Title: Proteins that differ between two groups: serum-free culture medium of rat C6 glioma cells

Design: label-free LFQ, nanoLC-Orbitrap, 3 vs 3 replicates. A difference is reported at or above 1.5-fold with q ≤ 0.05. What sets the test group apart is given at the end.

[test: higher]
Hint1 (Adenosine 5'-monophosphoramidase HINT1): 2.2x, 3/3 agree.

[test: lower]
Itm2b (Integral membrane protein 2B): 30x, 3/3 agree; H4c2 (Histone H4): 5.5x, 3/3 agree; H1-4 (Histone H1.4): 5.4x, 3/3 agree; Reln (Reelin): 5.3x, 3/3 agree; H1-5 (Histone H1.5): 5x, 3/3 agree; H2aj/H2ac25 (Histone H2A.J): 3.4x, 3/3 agree; Mfge8 (Lactadherin): 2.8x, 3/3 agree; Gpc1 (Glypican-1): 2.6x, 3/3 agree; Mrc2 (C-type mannose receptor 2): 2.5x, 3/3 agree; Lgals3bp (Galectin-3-binding protein): 2.3x, 3/3 agree; Tcn2 (Transcobalamin-2): 2.1x, 3/3 agree.

What differed: 100 µM proprotein convertase inhibitor vs DMSO. Proprotein convertases are furin-family proteases that activate many secreted and membrane precursor proteins involved in tumour growth, invasion and angiogenesis. Rat C6 glioma cells were starved overnight in low serum and then treated for 24 hours in serum-free medium with 100 µM of a peptidomimetic convertase inhibitor or with DMSO alone, and the proteins in the cleared medium were compared.

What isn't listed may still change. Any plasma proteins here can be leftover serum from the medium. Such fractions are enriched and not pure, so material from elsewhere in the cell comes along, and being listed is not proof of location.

Integral membrane protein 2B, a furin substrate, is the most strongly reduced protein, along with reelin and several glycoproteins such as lactadherin, glypican-1 and galectin-3-binding protein. Several histones are also lower in the medium. Histones in medium usually come from lysed cells, so this may reflect less cell breakdown rather than altered secretion.